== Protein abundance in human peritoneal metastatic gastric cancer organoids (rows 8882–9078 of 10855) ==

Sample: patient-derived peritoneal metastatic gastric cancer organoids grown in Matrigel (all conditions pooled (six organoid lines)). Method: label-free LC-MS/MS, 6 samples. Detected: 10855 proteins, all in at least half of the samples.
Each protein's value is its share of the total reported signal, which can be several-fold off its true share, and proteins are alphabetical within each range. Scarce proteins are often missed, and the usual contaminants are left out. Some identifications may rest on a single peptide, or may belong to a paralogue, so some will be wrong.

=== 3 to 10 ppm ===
- ABCA1
- ABITRAM
- ABTB3
- ACE
- ACOX2
- ACTMAP
- ACVR1B
- ADAM12
- ADAM8
- ADH6
- AFMID
- ANGPTL3
- ANKRD39
- APOBEC3F
- APPBP2
- ARHGAP11A
- ASRGL1
- ATG4C
- B4GALNT1
- BAZ2B
- BCL11B
- BHLHA15
- BHLHE40
- BICRA
- BMERB1
- BRCA2
- BTBD8
- C3P1
- CCL5
- CCNE1
- CEP152
- CEP89
- CFD
- CHD9
- CILK1
- CNNM1
- CNTROB
- CPM
- CRTC1
- CSAD
- CTIF
- CYFIP2
- CYLD
- DEF6
- DGKD
- DNAJB9
- DNM3
- DOCK4
- DOP1A
- DPP10
- DSCAM
- DYNC2I1
- ECHDC2
- EDDM13
- EEIG2
- ERRFI1
- FABP6
- FAM168A
- FAM171A1
- FAM174A
- FAM193B
- FBXO5
- FBXW5
- FERRY3
- FGF7
- FOXJ2
- GAS2L3
- GEMIN7
- GFOD1
- GMPR
- GPATCH2
- HAS3
- HOXC11
- HPS4
- HSH2D
- HUNK
- IDNK
- IMMP2L
- ING4
- IQCE
- IRF7
- ITGB1BP1
- KCNK5
- KCNQ1
- KCNT1
- KIF3C
- KLHL15
- KMT5C
- L3HYPDH
- LDB3
- LIN37
- LRIG2
- LRP4
- LRRC3
- LRRC31
- LRRC8B
- MAML3
- MAP3K3
- MAPK6
- MBD6
- MCTP1
- MED9
- METTL25
- MFHAS1
- MIER3
- MLLT10
- MOSPD3
- MPEG1
- MTFR2
- MTTP
- MYBPC2
- NAA11
- NDEL1
- NDUFB2
- NFKBIL1
- NKIRAS1
- NOS3
- NTSR1
- NXT2
- NYAP1
- OSCP1
- OTUD1
- PAG1
- PALB2
- PANK3
- PCGF6
- PGM5
- PHOX2B
- PLA2G6
- PLEKHA8
- PMAIP1
- PPP2R3C
- PRR5-ARHGAP8
- PRSS12
- PRSS21
- PTPN13
- RAPGEF1
- RASSF1
- RGS12
- RGS3
- RILP
- RLIM
- RPS4Y1
- RTN4R
- RYR3
- SAMD4A
- SCAND1
- SEMA3E
- SERPINA5
- SETD9
- SETDB2
- SH3TC1
- SHF
- SLAIN1
- SLC25A36
- SLC35A5
- SLC39A6
- SLC40A1
- SLC6A1
- SMARCD3
- SNX24
- SPIDR
- SRCIN1
- ST3GAL2
- STING1
- STX2
- TATDN2
- TBX3
- TCF3
- TENT5A
- TIPARP
- TLE5
- TMTC4
- TRAF5
- TRAPPC6A
- TTC39C
- TUBA8
- TXNRD3
- TYRO3
- UBTD1
- UGT1A8
- ULBP3
- VDR
- WDSUB1
- WIPF3
- YDJC
- ZBTB43
- ZCCHC2
- ZDHHC18
- ZFP69B
- ZNF195
- ZNF512B
- ZNF562
- ZNF577
- ZNF672
- ZNF766
- ZNF8